Putative phosphatidate cytidylyltransferase (SPBC13A2.03), Schizosaccharomyces pombe

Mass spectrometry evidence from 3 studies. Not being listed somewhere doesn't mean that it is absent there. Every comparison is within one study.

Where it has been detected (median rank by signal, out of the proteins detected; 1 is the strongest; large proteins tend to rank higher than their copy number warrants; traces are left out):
cultured cells; #1800 of 3000 (2 studies, 1600 to 2000)

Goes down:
thiamine (5 h, slp1 repression) vs 0 h, in fission yeast p41-nmt1:slp1 cells grown in EMM: 1.7-fold (n=4)
thiamine (6 h, slp1 repression) vs 0 h, in fission yeast p41-nmt1:slp1 cells grown in EMM: 1.6-fold (n=4)
phosphate-free medium for 24 h vs before starvation, in Schizosaccharomyces pombe whole-cell lysates: 3.2-fold